== ZEAMMB73_Zm00001d028651 Cysteine-rich repeat secretory protein 55 in Zea mays ==

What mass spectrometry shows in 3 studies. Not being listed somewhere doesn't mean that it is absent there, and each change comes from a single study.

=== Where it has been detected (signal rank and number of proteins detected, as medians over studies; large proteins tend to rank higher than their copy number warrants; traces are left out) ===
- leaf | rank 300 of 1700 (1 study)
- leaf (Zea mays with Bipolaris maydis) | rank 220 of 680 (1 study)
- root | rank 1300 of 2100 (1 study)

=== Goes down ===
- water stress vs well-watered — leaves of drought-sensitive popcorn inbred line L61 (Zea mays var. everta) — 2.2-fold (n=3)